**Synaptotagmin-17 (Syt17) in Mus musculus**

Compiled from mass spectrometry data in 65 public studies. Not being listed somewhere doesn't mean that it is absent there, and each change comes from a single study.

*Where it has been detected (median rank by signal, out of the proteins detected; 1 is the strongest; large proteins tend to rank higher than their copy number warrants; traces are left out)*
hippocampal CA pyramidal cell layer: no. 1400 of 3800 (1 study)
prefrontal cortex: no. 2300 of 5600 (4 studies, 2100 to 2500)
dentate gyrus granule cell layer: no. 1900 of 3700 (1 study)
hippocampus: no. 2400 of 5100 (20 studies, middle half 2200 to 2700)
cerebral cortex: no. 2800 of 6600 (5 studies, 2500 to 4400)
brain: no. 2900 of 6700 (18 studies, middle half 2400 to 3500)
striatum: no. 2800 of 6100 (6 studies, 2400 to 3200)
hypothalamus: no. 3500 of 7100 (3 studies, 3100 to 4400)
dentate gyrus: no. 3000 of 4700 (1 study)
cultured hippocampal neurons: no. 3000 of 4400 (1 study)
hippocampal neurons: no. 4700 of 8000 (1 study)
thalamus: no. 5300 of 8800 (1 study)

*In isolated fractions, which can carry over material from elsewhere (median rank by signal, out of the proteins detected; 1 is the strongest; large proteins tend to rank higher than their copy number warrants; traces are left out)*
hippocampus, synaptosomes: no. 1400 of 5000 (1 study)
cerebral cortex, synaptoneurosomes: no. 2000 of 8600 (1 study)

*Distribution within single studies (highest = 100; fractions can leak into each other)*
brain 100, liver 16, kidney 15
hippocampus 100, frontal cortex 85, olfactory bulb 69, septum 59, down to cerebellum 8

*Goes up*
4 weeks vs 1 week of age [brain of C57BL/6J mice]: 2x (n=9)

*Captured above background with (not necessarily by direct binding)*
APEX2 labeling vs APEX2-negative control [streptavidin pull-downs from striatum of adult mice with APEX2 expressed in dopaminergic neurons]: quantified only in Str APEX2 (n=4)
Anxa1-Cre APEX2 pull-down vs Cre-negative control, Lrrk2 G2019S vehicle [streptavidin pull-downs of APEX2-biotinylated proteins from the striatum of adult mice with Anxa1-Cre-targeted dopamine axons]: 15x (n=3)

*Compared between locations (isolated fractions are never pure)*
cerebellum vs frontal cortex [Mus musculus]: 10x lower (n=8)
kidney vs brain [Mus musculus]: 7x lower (n=2)
liver vs brain [Mus musculus]: 6.3x lower (n=2)

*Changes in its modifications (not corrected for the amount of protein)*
S114 and/or S115 phosphorylation (Q920M7): 450 mOsm/l medium vs 350 mOsm/l control, both at 37 °C [quiescent primary lung fibroblasts from mice, grown to confluence in culture]: 2.4x higher (n=2)
S114+S115 phosphorylation (Q920M7): TrkC D240A;D242A knock-in vs wild type [hippocampus of 4-week-old mice]: 1.3x higher (n=4)
T145 phosphorylation (Q920M7): TrkC D240A;D242A knock-in vs wild type [hippocampus of 4-week-old mice]: 1.3x higher (n=4)